Homo sapiens N-terminal EF-hand calcium-binding protein 1 (NECAB1)

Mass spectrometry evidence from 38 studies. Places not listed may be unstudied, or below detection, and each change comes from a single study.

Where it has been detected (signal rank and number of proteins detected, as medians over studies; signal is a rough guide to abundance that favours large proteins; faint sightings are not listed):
- vertebra bone marrow	#490 of 5400 (1 study)
- temporal cortex	#730 of 4800 (2 studies, 580 to 880)
- perirhinal cortex	#990 of 4900 (1 study)
- pelvis bone marrow	#1100 of 5500 (1 study)
- dorsolateral prefrontal cortex	#870 of 2800 (1 study)
- cerebral cortex	#1400 of 5500 (4 studies, 1400 to 2200)
- middle temporal gyrus	#1100 of 3200 (1 study)
- sensorimotor cortex	#1100 of 3200 (1 study)
- prefrontal cortex	#800 of 1600 (3 studies, 750 to 1600)
- frontal cortex	#1300 of 3700 (5 studies, 860 to 2600)
- white matter	#1300 of 3600 (3 studies, 780 to 2200)
- premotor cortex	#1400 of 3700 (1 study)
- entorhinal cortex	#1700 of 4800 (1 study)
- skull bone marrow	#1800 of 4300 (1 study)
- hippocampus	#1800 of 4200 (3 studies, 1700 to 2100)
- dentate gyrus	#2000 of 4900 (1 study)
- temporal lobe	#2000 of 3800 (1 study)
- motor cortex	#1900 of 3000 (1 study)
- CA1 region of hippocampus	#2600 of 5300 (1 study)
- brain	#2500 of 4700 (3 studies, 1000 to 3200)
- parietal cortex	#2300 of 3700 (1 study)
- occipital cortex	#2400 of 3800 (1 study)
- cortical organoids	#3100 of 6100 (1 study)
- substantia nigra	#2900 of 5000 (2 studies, 2800 to 3000)
- MCF7 cells	#3100 of 5000 (5 studies, 2000 to 5700)
- pelvis	#3400 of 5400 (1 study)

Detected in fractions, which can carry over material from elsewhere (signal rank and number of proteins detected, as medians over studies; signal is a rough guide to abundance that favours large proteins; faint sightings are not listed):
- brain white matter, myelin	#900 of 4600 (1 study)

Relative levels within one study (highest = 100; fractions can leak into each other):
- MCF7 cells 100, HCC70 cells 17, LCC2 cells 13, HCC1937 cells 12, down to SK-BR-3 cells 9
- MCF7 cells 100, CAL-51 cells 14, HCC1143 cells 8, HCC38 cells 8, down to HCC1419 cells 6

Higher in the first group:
- cortical organoids (IDMA medium) vs undifferentiated iPSCs [10-week cortical organoids differentiated from human induced pluripotent stem cells vs human induced pluripotent stem cells (UCLiOO017-A-1 line)]: quantified only in IDMA organoid (n=3)
- day 6 vs day 0 of neuronal differentiation [H9 human embryonic stem cells differentiating into induced neurons by NGN2 induction]: 2.2× (n=2)
- day 8 vs day 0 of neuronal differentiation [H9 human embryonic stem cells differentiating into induced neurons by NGN2 induction]: 3.6× (n=2)
- day 10 vs day 0 of neuronal differentiation [H9 human embryonic stem cells differentiating into induced neurons by NGN2 induction]: 4.8× (n=2)
- day 12 vs day 0 of neuronal differentiation [H9 human embryonic stem cells differentiating into induced neurons by NGN2 induction]: 3.8× (n=2)

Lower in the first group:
- Alzheimer's disease (Braak 4-6) vs non-demented controls (Braak 0-3) [frontal cortex tissue homogenates from human donors]: 1.7× (n=30)
- cerebral amyloid angiopathy vs non-demented controls (Braak 0-3) [frontal cortex tissue homogenates from human donors]: 3.2× (n=5)
- day 2 vs day 0 of neuronal differentiation [H9 human embryonic stem cells differentiating into induced neurons by NGN2 induction]: 1.4× (n=2)
- H1N1 (MOI 5, 48 h) vs mock infection [human iPSC-derived (KOLF2.1J) neurons differentiated for 21 days]: 1.6× (n=3)
- semantic dementia vs non-demented controls [laser-microdissected grey matter of temporal cortex from human post-mortem brain]: 2× (n=22)

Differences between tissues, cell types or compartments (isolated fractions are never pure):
- isolated cerebral vessels vs bulk cortical tissue [cortical brain tissue of healthy adult humans]: 6.3× lower (n=4)
- skull vs pelvis [Homo sapiens]: 2.3× lower (n=15)